== EIF2B – Eukaryote initiation factor 2 beta, Gallus gallus [Q9DEQ6] ==

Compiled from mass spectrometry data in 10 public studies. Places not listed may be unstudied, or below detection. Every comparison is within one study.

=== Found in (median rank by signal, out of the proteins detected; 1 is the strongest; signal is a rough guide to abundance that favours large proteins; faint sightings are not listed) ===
- DT40 cells: #330 of 5100 (2 studies, 280 to 370)
- midbrain: #510 of 5800 (1 study)
- chondrogenic micromass culture: #630 of 5900 (1 study)
- bursa of Fabricius (Gallus gallus with Reticuloendotheliosis virus): #660 of 5600 (1 study)
- liver: #900 of 3300 (2 studies, 490 to 1300)
- embryonic fibroblasts: #850 of 2300 (1 study)
- skeletal muscle: #650 of 1000 (1 study)
- breast muscle: #780 of 1300 (1 study)

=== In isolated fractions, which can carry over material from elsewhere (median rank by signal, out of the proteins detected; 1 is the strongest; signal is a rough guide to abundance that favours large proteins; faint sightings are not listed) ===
- DT40 cells, chromatin: #600 of 4200 (1 study)

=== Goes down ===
- day 6 vs day 1 of chondrogenic culture [chondrogenic micromass cultures from chicken embryonic limb bud chondroprogenitor cells]: 1.8-fold (n=3)

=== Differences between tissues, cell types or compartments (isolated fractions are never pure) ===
- migrasomes (collagen) vs cell body [Gallus gallus embryo cells]: 1.4-fold lower (n=3)
- migrasomes (trypsin) vs cell body [Gallus gallus embryo cells]: 1.6-fold lower (n=2)